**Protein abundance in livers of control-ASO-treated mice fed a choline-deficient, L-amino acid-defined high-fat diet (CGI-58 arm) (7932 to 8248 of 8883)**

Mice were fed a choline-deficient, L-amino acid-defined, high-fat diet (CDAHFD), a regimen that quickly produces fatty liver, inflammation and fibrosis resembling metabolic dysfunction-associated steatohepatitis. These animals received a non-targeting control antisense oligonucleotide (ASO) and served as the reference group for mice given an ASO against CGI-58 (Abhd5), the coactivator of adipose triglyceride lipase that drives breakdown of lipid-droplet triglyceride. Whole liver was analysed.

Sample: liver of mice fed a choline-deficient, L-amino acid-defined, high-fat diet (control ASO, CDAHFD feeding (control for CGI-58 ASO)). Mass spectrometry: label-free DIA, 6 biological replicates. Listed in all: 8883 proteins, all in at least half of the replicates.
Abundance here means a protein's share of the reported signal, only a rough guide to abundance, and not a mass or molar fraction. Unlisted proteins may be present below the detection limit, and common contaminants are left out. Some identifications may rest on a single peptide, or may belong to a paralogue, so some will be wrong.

Fibroblast growth factor 2 (Fgf2): 0.92 ppm; Cystatin domain containing 4 (Cstdc4): 0.92 ppm, seen in 5 of 6; Polycomb complex protein BMI-1 (Bmi1): 0.92 ppm, seen in 5 of 6; Gem-associated protein 8 (Gemin8): 0.92 ppm; Stonin-2 (Ston2): 0.91 ppm; G protein-coupled receptor kinase 5 (Grk5): 0.91 ppm; Fidgetin (Fign): 0.91 ppm, seen in 5 of 6; Mediator of RNA polymerase II transcription subunit 11 (Med11): 0.91 ppm; T-complex protein 11-like protein 1 (Tcp11l1): 0.91 ppm; Paired amphipathic helix protein Sin3b (Sin3b): 0.91 ppm; Dual specificity protein kinase CLK4 (Clk4): 0.91 ppm; WD repeat-containing protein 47 (Wdr47): 0.91 ppm; Rootletin (Crocc): 0.91 ppm; Single-strand DNA endonuclease ASTE1 (Aste1): 0.91 ppm, seen in 5 of 6; Vesicle-associated membrane protein 4 (Vamp4): 0.9 ppm; Zinc finger protein RFP (Trim27): 0.9 ppm, seen in 4 of 6; Glucose-induced degradation protein 4 homolog (Gid4): 0.9 ppm; Piezo-type mechanosensitive ion channel component 1 (Piezo1): 0.9 ppm, seen in 5 of 6; Uncharacterized protein C17orf78 homolog (Gm11437): 0.9 ppm, seen in 5 of 6; DNA excision repair protein ERCC-6 (Ercc6): 0.9 ppm; C->U-editing enzyme APOBEC-1 (Apobec1): 0.9 ppm; Tumor protein p53-inducible nuclear protein 2 (Tp53inp2): 0.9 ppm; GTP-binding protein Rit1 (Rit1): 0.9 ppm; DNA-directed RNA polymerase II subunit RPB4 (Polr2d): 0.9 ppm; MARVEL domain-containing protein 2 (Marveld2): 0.9 ppm, seen in 4 of 6.
Latent-transforming growth factor beta-binding protein 1 (Ltbp1): 0.9 ppm; Phospholipid-transporting ATPase IH (Atp11a): 0.9 ppm; Tetraspanin-33 (Tspan33): 0.9 ppm; HMG box domain containing 4 (Hmgxb4): 0.89 ppm, seen in 5 of 6; Paired immunoglobulin-like receptor B (Pirb): 0.89 ppm; GA-binding protein subunit beta-2 (Gabpb2): 0.89 ppm, seen in 5 of 6; Nuclear receptor subfamily 2 group C member 1 (Nr2c1): 0.89 ppm; RNA exonuclease 1 homolog (Rexo1): 0.89 ppm; ATP synthase F(0) complex subunit C2, mitochondrial (Atp5mc2/Atp5mc1/Atp5mc3): 0.89 ppm; F-box DNA helicase 1 (Fbh1): 0.89 ppm; DNA damage-inducible transcript 4 protein (Ddit4): 0.89 ppm, seen in 4 of 6; Follistatin-related protein 1 (Fstl1): 0.89 ppm; Trafficking kinesin-binding protein 1 (Trak1): 0.89 ppm; Mast cell carboxypeptidase A (Cpa3): 0.89 ppm, seen in 3 of 6; Nucleoredoxin (Nxn): 0.89 ppm, seen in 5 of 6; T-lymphocyte surface antigen Ly-9 (Ly9): 0.89 ppm; Cryptochrome-1 (Cry1): 0.89 ppm, seen in 5 of 6; mRNA decay activator protein ZFP36L2 (Zfp36l2): 0.89 ppm; GATOR1 complex protein NPRL3 (Nprl3): 0.88 ppm; E3 ubiquitin-protein ligase makorin-1 (Mkrn1): 0.88 ppm; Ribosomal RNA processing protein 36 homolog (Rrp36): 0.88 ppm; Charged multivesicular body protein 4c (Chmp4c): 0.88 ppm, seen in 5 of 6; tRNA-uridine aminocarboxypropyltransferase 1 (Dtwd1): 0.88 ppm; Protein ABHD13 (Abhd13): 0.88 ppm, seen in 4 of 6; Required for drug-induced death protein 1 (Q8BGN9): 0.88 ppm, seen in 5 of 6.
Enhancer of polycomb homolog 2 (Epc2): 0.88 ppm, seen in 5 of 6; Ankyrin repeat domain-containing protein 33B (Ankrd33b): 0.88 ppm; TBC1 domain family member 12 (Tbc1d12): 0.88 ppm, seen in 5 of 6; Bifunctional 3'-5' exonuclease/ATP-dependent helicase WRN (Wrn): 0.87 ppm; Protocadherin Fat 2 (Fat2): 0.87 ppm, seen in 3 of 6; Cysteine protease ATG4A (Atg4a): 0.87 ppm, seen in 5 of 6; Endonuclease 8-like 1 (Neil1): 0.87 ppm; Peptidyl-prolyl cis-trans isomerase FKBP7 (Fkbp7): 0.87 ppm; Myocardin-related transcription factor A (Mrtfa): 0.87 ppm; Calpain-15 (Capn15): 0.87 ppm; Regulator of G-protein signaling 3 (Rgs3): 0.87 ppm; Rho-related GTP-binding protein RhoE (Rnd3): 0.87 ppm, seen in 4 of 6; Metal transporter CNNM2 (Cnnm2): 0.86 ppm, seen in 4 of 6; Transmembrane and coiled-coil domain protein 3 (Tmcc3): 0.86 ppm; M-phase-specific PLK1-interacting protein (Mplkip): 0.86 ppm, seen in 4 of 6; Calcium/calmodulin-dependent protein kinase type II subunit alpha (Camk2a): 0.86 ppm, seen in 4 of 6; Mitochondrial nucleoid-associated protein 1 (Mtnap1): 0.86 ppm, seen in 5 of 6; Ral GTPase-activating protein subunit alpha-1 (Ralgapa1): 0.86 ppm; Caspase recruitment domain-containing protein 9 (Card9): 0.85 ppm; Parathyroid hormone/parathyroid hormone-related peptide receptor (Pth1r): 0.85 ppm, seen in 5 of 6; UPF0489 protein C5orf22 homolog (Q8BGC1): 0.85 ppm; Leucine-rich repeats and immunoglobulin-like domains protein 1 (Lrig1): 0.85 ppm; tRNA wybutosine-synthesizing protein 2 homolog (Trmt12): 0.85 ppm; Microtubule-associated protein 1B (Map1b): 0.85 ppm, seen in 5 of 6; Probable splicing factor YJU2B (Yju2b): 0.85 ppm, seen in 5 of 6.
Probable tRNA (uracil-O(2)-)-methyltransferase (Trmt44): 0.85 ppm; Double-stranded RNA-binding protein Staufen homolog 2 (Stau2): 0.85 ppm, seen in 4 of 6; RNA-binding protein 45 (Rbm45): 0.85 ppm; Tripartite motif-containing 30D (Trim30d): 0.85 ppm, seen in 3 of 6; Rab-like protein 2A (Rabl2): 0.85 ppm; ABC-type organic anion transporter ABCA8A (Abca8a): 0.85 ppm; Ubiquitin carboxyl-terminal hydrolase 12 (Usp12): 0.85 ppm; Zinc finger protein 672 (Znf672): 0.84 ppm; Mediator of RNA polymerase II transcription subunit 29 (Med29): 0.84 ppm; Poly(rC)-binding protein 3 (Pcbp3): 0.84 ppm, seen in 4 of 6; Transforming growth factor beta regulator 1 (Tbrg1): 0.84 ppm, seen in 4 of 6; TSC22 domain family protein 1 (Tsc22d1): 0.84 ppm; OTTMUSG00000016588 protein (Zfp970): 0.84 ppm; m7GpppN-mRNA hydrolase (Dcp2): 0.84 ppm, seen in 3 of 6; Abasic site processing protein HMCES (Hmces): 0.84 ppm, seen in 5 of 6; DDB1- and CUL4-associated factor 10 (Dcaf10): 0.84 ppm; Transcription factor E3 (Tfe3): 0.84 ppm, seen in 4 of 6; ATP-binding cassette sub-family A member 7 (Abca7): 0.84 ppm; Exophilin-5 (Exph5): 0.83 ppm; Vasculin (Gpbp1): 0.83 ppm, seen in 5 of 6; BTB/POZ domain-containing protein KCTD3 (Kctd3): 0.83 ppm, seen in 4 of 6; RING finger protein 11 (Rnf11): 0.83 ppm; PRKCA-binding protein (Pick1): 0.83 ppm; GRAM domain-containing protein 4 (Gramd4): 0.83 ppm, seen in 5 of 6; Centrosomal protein of 135 kDa (Cep135): 0.83 ppm.
Chromodomain-helicase-DNA-binding protein 7 (Chd7): 0.83 ppm; Protein transport protein Sec31B (Sec31b): 0.82 ppm; Amyloid beta precursor protein binding family B member 2 (Apbb2): 0.82 ppm, seen in 5 of 6; Telomeric repeat-binding factor 1 (Terf1): 0.82 ppm, seen in 5 of 6; Caspase-12 (Casp12): 0.82 ppm, seen in 5 of 6; Sodium-dependent multivitamin transporter (Slc5a6): 0.82 ppm; Sulfate transporter (Slc26a2): 0.82 ppm; Ribonuclease K6 (Rnase6): 0.82 ppm; Exostosin-like 3 (Extl3): 0.82 ppm; MAX gene-associated protein (Mga): 0.82 ppm, seen in 5 of 6; Thioredoxin domain-containing protein 9 (Txndc9): 0.82 ppm; Glucocorticoid modulatory element-binding protein 1 (Gmeb1): 0.82 ppm, seen in 5 of 6; Protein BANP (Banp): 0.82 ppm; Zinc finger CCHC domain-containing protein 9 (Zcchc9): 0.82 ppm; GDNF-inducible zinc finger protein 1 (Gzf1): 0.81 ppm; Methionine synthase reductase (Mtrr): 0.81 ppm, seen in 4 of 6; MOB kinase activator 3C (Mob3c): 0.81 ppm, seen in 5 of 6; Immunoglobulin kappa variable 8-19 (Igkv8-19): 0.81 ppm, seen in 4 of 6; Rho guanine nucleotide exchange factor 19 (Arhgef19): 0.81 ppm; Period circadian protein homolog 2 (Per2): 0.81 ppm; Platelet endothelial aggregation receptor 1 (Pear1): 0.81 ppm, seen in 4 of 6; Epithelial cell adhesion molecule (Epcam): 0.81 ppm, seen in 5 of 6; Sodium/potassium-transporting ATPase subunit alpha-3 (Atp1a3): 0.8 ppm, seen in 4 of 6; Sodium/calcium exchanger 1 (Slc8a1): 0.8 ppm, seen in 4 of 6; Thioredoxin-like protein 4B (Txnl4b): 0.8 ppm, seen in 5 of 6.
Glypican-1 (Gpc1): 0.8 ppm, seen in 5 of 6; E3 ubiquitin-protein ligase RLIM (Rlim): 0.8 ppm; Protein phosphatase Slingshot homolog 1 (Ssh1): 0.8 ppm, seen in 4 of 6; Mucolipin-1 (Mcoln1): 0.8 ppm; Thiosulfate sulfurtransferase/rhodanese-like domain-containing protein 2 (Tstd2): 0.8 ppm; Cilia- and flagella-associated protein 36 (Cfap36): 0.79 ppm; MSL complex subunit 3 (Msl3): 0.79 ppm; Protein Shroom3 (Shroom3): 0.79 ppm; Cyclin-C (Ccnc): 0.79 ppm, seen in 5 of 6; Cell cycle checkpoint protein RAD17 (Rad17): 0.79 ppm, seen in 5 of 6; Zinc finger protein 277 (Znf277): 0.79 ppm; Gamma-tubulin complex component 6 (Tubgcp6): 0.79 ppm; GON-4-like protein (Gon4l): 0.79 ppm; Leucine-rich repeat-containing protein 7 (Lrrc7): 0.79 ppm, seen in 3 of 6; CD81 antigen (Cd81): 0.79 ppm; Kelch-like protein 11 (Klhl11): 0.79 ppm; Coiled-coil domain-containing protein 125 (Ccdc125): 0.78 ppm, seen in 3 of 6; MRG/MORF4L-binding protein (Mrgbp): 0.78 ppm, seen in 5 of 6; Protein-arginine deiminase type-4 (Padi4): 0.78 ppm, seen in 4 of 6; Endoplasmic reticulum membrane adapter protein XK (Xk): 0.78 ppm; Kelch-like protein 7 (Klhl7): 0.78 ppm; Cytosolic iron-sulfur assembly component 2B (Ciao2b): 0.78 ppm; Interleukin-13 receptor subunit alpha-1 (Il13ra1): 0.78 ppm, seen in 4 of 6; Solute carrier family 53 member 1 (Xpr1): 0.78 ppm, seen in 5 of 6; Cyclin-dependent kinase 16 (Cdk16): 0.78 ppm.
BRD4-interacting chromatin-remodeling complex-associated protein-like (Bicral): 0.78 ppm; UPF0711 protein C18orf21 homolog (Q5XFZ0): 0.78 ppm; Roundabout homolog 4 (Robo4): 0.78 ppm; Transmembrane protein 120B (Tmem120b): 0.78 ppm; Alpha/beta hydrolase domain-containing protein 17C (Abhd17c): 0.78 ppm; Gamma-enolase (Eno2): 0.77 ppm, seen in 4 of 6; Bridge-like lipid transfer protein family member 1 (Bltp1): 0.77 ppm, seen in 5 of 6; Pecanex-like protein 3 (Pcnx3): 0.77 ppm; Zinc finger protein 62 (Zfp62): 0.77 ppm; FMR1-interacting protein NUFIP1 (Nufip1): 0.77 ppm, seen in 3 of 6; Family with sequence similarity 124, member A (Fam124a): 0.77 ppm; Serine/threonine-protein kinase 17B (Stk17b): 0.77 ppm; Glutaredoxin-like protein C5orf63 homolog (Q9CWB7): 0.77 ppm; Sestrin-3 (Sesn3): 0.77 ppm, seen in 5 of 6; tRNA (cytosine(38)-C(5))-methyltransferase (Trdmt1): 0.77 ppm; Ras association domain-containing protein 2 (Rassf2): 0.77 ppm, seen in 4 of 6; Transmembrane protein 132E (Tmem132e): 0.77 ppm; DNA-directed RNA polymerase III subunit RPC9 (Crcp): 0.76 ppm, seen in 5 of 6; ICOS ligand (Icoslg): 0.76 ppm; Integrin beta-4 (Itgb4): 0.76 ppm; Lysine-rich coiled-coil protein 1 (Krcc1): 0.76 ppm; Metalloproteinase inhibitor 2 (Timp2): 0.76 ppm, seen in 4 of 6; Pleckstrin homology domain containing, family G (with RhoGef domain) member 1 (Plekhg1): 0.76 ppm, seen in 5 of 6; LYR motif-containing protein 1 (Lyrm1): 0.76 ppm, seen in 3 of 6; Flavin-containing monooxygenase 3 (Fmo3): 0.76 ppm, seen in 3 of 6.
Guided entry of tail-anchored proteins factor 1 (Get1): 0.76 ppm, seen in 4 of 6; Transcriptional enhancer factor TEF-1 (Tead1/Tead3/Tead4/…): 0.76 ppm; E3 ubiquitin-protein ligase RNF146 (Rnf146): 0.76 ppm; Putative deoxyribonuclease TATDN3 (Tatdn3): 0.76 ppm; Activin receptor type-2A (Acvr2a/Acvr2b): 0.76 ppm, seen in 4 of 6; C-C motif chemokine 6 (Ccl6): 0.75 ppm; Kell blood group glycoprotein homolog (Kel): 0.75 ppm; Ig heavy chain V region PJ14 (Ighv2-9-1): 0.75 ppm; PAXIP1-associated glutamate-rich protein 1A (Pagr1a): 0.75 ppm; Uroplakin-3b (Upk3b): 0.75 ppm, seen in 3 of 6; Interleukin-1 receptor-associated kinase 3 (Irak3): 0.75 ppm; Histone-lysine N-methyltransferase SETD1B (Setd1b): 0.75 ppm; Sodium-dependent phosphate transporter 1 (Slc20a1): 0.75 ppm, seen in 4 of 6; Transcription factor 20 (Tcf20): 0.75 ppm; KICSTOR subunit 2 (Kics2): 0.75 ppm; TATA box-binding protein-like 1 (Tbpl1): 0.75 ppm; CDKN2AIP N-terminal-like protein (Cdkn2aipnl): 0.75 ppm; 1-phosphatidylinositol 4,5-bisphosphate phosphodiesterase beta-2 (Plcb2): 0.75 ppm, seen in 5 of 6; Zinc finger protein ZXDC (Zxdc): 0.74 ppm; Hepatocyte growth factor (Hgf): 0.74 ppm; Forkhead box protein J3 (Foxj3): 0.74 ppm; Kelch-like protein 36 (Klhl36): 0.74 ppm, seen in 3 of 6; Putative Polycomb group protein ASXL2 (Asxl2): 0.74 ppm; Probable RNA/DNA demethylase ALKBH6 (Alkbh6): 0.74 ppm, seen in 3 of 6; E3 ubiquitin-protein ligase Midline-1 (Mid1): 0.74 ppm, seen in 5 of 6.
Protein LTO1 homolog (Lto1): 0.74 ppm, seen in 4 of 6; Protein S100-B (S100b): 0.74 ppm, seen in 5 of 6; Box C/D snoRNA protein 1 (Znhit6): 0.74 ppm; Transcription initiation factor TFIID subunit 3 (Taf3): 0.74 ppm; Mitoferrin-1 (Slc25a37): 0.73 ppm, seen in 4 of 6; Solute carrier family 15 member 3 (Slc15a3): 0.73 ppm; Plexin domain-containing protein 2 (Plxdc2): 0.73 ppm, seen in 4 of 6; Aprataxin (Aptx): 0.73 ppm; SPATS2-like protein (Spats2l): 0.73 ppm, seen in 4 of 6; D-aspartate oxidase (Ddo): 0.73 ppm, seen in 5 of 6; NF-kappa-B inhibitor-interacting Ras-like protein 1 (Nkiras1): 0.73 ppm; Histone deacetylase 8 (Hdac8): 0.73 ppm, seen in 5 of 6; Growth factor receptor-bound protein 10 (Grb10): 0.73 ppm; SPARC-like protein 1 (Sparcl1): 0.73 ppm; U11/U12 small nuclear ribonucleoprotein 35 kDa protein (Snrnp35): 0.72 ppm; CTD small phosphatase-like protein 2 (Ctdspl2): 0.72 ppm; BTB/POZ domain-containing protein KCTD9 (Kctd9): 0.72 ppm; Zinc finger MYM-type protein 3 (Zmym3): 0.72 ppm; fMet-Leu-Phe receptor (Fpr1): 0.72 ppm, seen in 3 of 6; Vesicle transport protein SFT2B (Sft2d2): 0.72 ppm, seen in 4 of 6; Nuclear receptor coactivator 7 (Ncoa7): 0.72 ppm; Myelin protein zero-like protein 3 (Mpzl3): 0.72 ppm, seen in 4 of 6; F-box/WD repeat-containing protein 2 (Fbxw2): 0.72 ppm, seen in 3 of 6; Ras GTPase-activating protein 2 (Rasa2): 0.71 ppm, seen in 5 of 6; Mitochondrial import receptor subunit TOM5 homolog (Tomm5): 0.71 ppm, seen in 4 of 6.
Calcium homeostasis modulator protein 2 (Calhm2): 0.71 ppm, seen in 5 of 6; Protein zwilch homolog (Zwilch): 0.71 ppm; Partitioning defective 3 homolog B (Pard3b): 0.71 ppm; E3 SUMO-protein ligase ZNF451 (Znf451): 0.71 ppm; Nurim (Nrm): 0.71 ppm, seen in 3 of 6; Synaptosomal-associated protein 25 (Snap25): 0.71 ppm, seen in 3 of 6; Mitochondrial glutathione transporter SLC25A39 (Slc25a39): 0.71 ppm; Procollagen-lysine,2-oxoglutarate 5-dioxygenase 2 (Plod2): 0.71 ppm; LIM domain kinase 2 (Limk2): 0.71 ppm, seen in 3 of 6; AP-4 complex accessory subunit Tepsin (Tepsin): 0.71 ppm; Transcription factor MafF (Maff): 0.71 ppm, seen in 4 of 6; Transmembrane channel-like protein 6 (Tmc6): 0.71 ppm; Tumor necrosis factor receptor superfamily member 3 (Ltbr): 0.71 ppm; Zinc finger protein 629 (Znf629): 0.7 ppm; PHD finger protein 1 (Phf1): 0.7 ppm, seen in 5 of 6; BTB/POZ domain-containing protein KCTD6 (Kctd6): 0.7 ppm, seen in 4 of 6; Tumor necrosis factor receptor superfamily member 5 (Cd40): 0.7 ppm; G1/S-specific cyclin-D3 (Ccnd3): 0.7 ppm; Nucleus accumbens-associated protein 2 (Nacc2): 0.7 ppm; Lysine-specific demethylase 9 (Rsbn1): 0.7 ppm, seen in 5 of 6; Ubiquinol-cytochrome-c reductase complex assembly factor 3 (Uqcc3): 0.7 ppm; Calcium/calmodulin-dependent protein kinase type 1D (Camk1d): 0.7 ppm; Fructose-1,6-bisphosphatase isozyme 2 (Fbp2): 0.7 ppm, seen in 4 of 6; Adenylate cyclase type 4 (Adcy4): 0.7 ppm; Bcl-2-like protein 11 (Bcl2l11): 0.7 ppm.
Monocarboxylate transporter 2 (Slc16a7): 0.7 ppm, seen in 4 of 6; Predicted gene 10033 (Gm10033): 0.69 ppm, seen in 5 of 6; Cyclin-dependent kinase 20 (Cdk20): 0.69 ppm, seen in 5 of 6; Zinc finger protein 707 (Zfp707): 0.69 ppm, seen in 5 of 6; Solute carrier family 22 member 4 (Slc22a4): 0.69 ppm, seen in 3 of 6; ADP-ribosylation factor-like protein 4D (Arl4d): 0.69 ppm, seen in 4 of 6; Sorting nexin-25 (Snx25): 0.69 ppm; Alpha-defensin 23 (Defa23): 0.69 ppm; Zinc finger protein 865 (Znf865): 0.69 ppm; CDK5 regulatory subunit-associated protein 2 (Cdk5rap2): 0.69 ppm; Sorting nexin-19 (Snx19): 0.69 ppm, seen in 5 of 6; Immunoglobulin kappa variable 6-32 (Igkv6-32): 0.69 ppm, seen in 3 of 6; Protein phosphatase 1 regulatory subunit 35 (Ppp1r35): 0.68 ppm; Transcriptional regulator ERG (Erg): 0.68 ppm; Chemerin-like receptor 1 (Cmklr1): 0.68 ppm; Ankyrin repeat and SOCS box protein 3 (Asb3): 0.68 ppm, seen in 3 of 6; Hephaestin (Heph): 0.68 ppm; Suppressor of tumorigenicity 14 protein homolog (St14): 0.68 ppm; Protein SHQ1 homolog (Shq1): 0.68 ppm; E3 ubiquitin-protein ligase MSL2 (Msl2): 0.68 ppm, seen in 3 of 6; Serine/threonine-protein phosphatase 4 regulatory subunit 4 (Ppp4r4): 0.68 ppm; Kinase suppressor of Ras 1 (Ksr1): 0.68 ppm, seen in 5 of 6; GRB2-associated-binding protein 2 (Gab2): 0.68 ppm; Repressor of RNA polymerase III transcription MAF1 homolog (Maf1): 0.68 ppm, seen in 5 of 6; Glucose-fructose oxidoreductase domain-containing protein 1 (Gfod1): 0.68 ppm, seen in 5 of 6.
Protein HID1 (Hid1): 0.68 ppm; PHD and RING finger domain-containing protein 1 (Phrf1): 0.68 ppm; Papillary Renal Cell carcinoma (Translocation-associated) (Prcc): 0.68 ppm, seen in 4 of 6; Arf-GAP with SH3 domain, ANK repeat and PH domain-containing protein 3 (Asap3): 0.68 ppm; Lethal(3)malignant brain tumor-like protein 2 (L3mbtl2): 0.68 ppm, seen in 4 of 6; Kinetochore protein Spc24 (Spc24): 0.68 ppm, seen in 4 of 6; Uncharacterized protein C19orf47 homolog (Q8R3Y5): 0.67 ppm, seen in 4 of 6; Mediator of RNA polymerase II transcription subunit 21 (Med21): 0.67 ppm, seen in 5 of 6; Angiopoietin-1 receptor (Tek): 0.67 ppm; Son of sevenless homolog 2 (Sos2): 0.67 ppm; AP-4 complex accessory subunit RUSC2 (Rusc2): 0.67 ppm; Ankyrin repeat domain-containing protein 54 (Ankrd54): 0.67 ppm, seen in 4 of 6; Acyloxyacyl hydrolase (Aoah): 0.67 ppm, seen in 4 of 6; E3 ubiquitin-protein ligase TRIM23 (Trim23): 0.67 ppm, seen in 5 of 6; Cytochrome P450, family 4, subfamily a, polypeptide 32 (Cyp4a32): 0.67 ppm, seen in 4 of 6; Zinc finger and BTB domain-containing protein 43 (Zbtb43): 0.66 ppm, seen in 5 of 6; Microtubule-associated protein 1A (Map1a): 0.66 ppm, seen in 4 of 6; Cytochrome c oxidase assembly factor 8 (Coa8): 0.66 ppm; Trafficking protein particle complex subunit 14 (Trappc14): 0.66 ppm; Outer dense fiber protein 2 (Odf2): 0.66 ppm; Histone-lysine N-methyltransferase 2B (Kmt2b): 0.66 ppm; Testis-specific Y-encoded-like protein 1 (Tspyl1): 0.66 ppm, seen in 4 of 6; U2 small nuclear ribonucleoprotein auxiliary factor 35 kDa subunit-related protein 2-like (Zrsr2-ps1): 0.66 ppm, seen in 5 of 6; CCR4-NOT transcription complex subunit 6 (Cnot6): 0.66 ppm; Enhancer of polycomb homolog 1 (Epc1): 0.65 ppm.
Thrombospondin type-1 domain-containing protein 7A (Thsd7a): 0.65 ppm, seen in 4 of 6; Voltage-gated potassium channel subunit beta-2 (Kcnab2): 0.65 ppm, seen in 4 of 6; Protein unc-119 homolog A (Unc119): 0.65 ppm; HAUS augmin-like complex subunit 3 (Haus3): 0.65 ppm, seen in 5 of 6; Protein salvador homolog 1 (Sav1): 0.65 ppm, seen in 5 of 6; Ankyrin repeat and BTB/POZ domain-containing protein 1 (Abtb1): 0.65 ppm, seen in 5 of 6; SPRY domain-containing SOCS box protein 2 (Spsb2): 0.64 ppm, seen in 4 of 6; N-glycosylase/DNA lyase (Ogg1): 0.64 ppm; Cytosolic phospholipase A2 gamma (Pla2g4c): 0.64 ppm, seen in 4 of 6; Leucine-rich repeat serine/threonine-protein kinase 2 (Lrrk2): 0.64 ppm; RNA 5'-monophosphate methyltransferase (Bcdin3d): 0.64 ppm; Inactive rhomboid protein 1 (Rhbdf1): 0.64 ppm, seen in 5 of 6; Forkhead box protein P4 (Foxp4): 0.64 ppm, seen in 4 of 6; Low-density lipoprotein receptor-related protein 5 (Lrp5): 0.64 ppm, seen in 4 of 6; Protoheme IX farnesyltransferase, mitochondrial (Cox10): 0.64 ppm, seen in 4 of 6; Regulator of G-protein signaling 16 (Rgs16): 0.64 ppm, seen in 5 of 6; Condensin-2 complex subunit D3 (Ncapd3): 0.64 ppm, seen in 4 of 6.